# UGE-1, UDP-glucose 4-epimerase 1 in Oryza sativa [Q8LNZ3]

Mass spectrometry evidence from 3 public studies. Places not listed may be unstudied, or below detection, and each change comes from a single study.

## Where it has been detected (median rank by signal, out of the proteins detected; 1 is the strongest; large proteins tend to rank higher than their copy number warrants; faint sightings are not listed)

  leaf  #4600 of 7000 (2 studies, 4300 to 4800)

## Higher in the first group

  150 mM NaCl (12 h) vs untreated — leaves of two-week-old hydroponically grown rice plants — 3.4x (n=3)

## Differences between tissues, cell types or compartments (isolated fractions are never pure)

  seed vs leaf — Oryza sativa — 15x higher (n=3)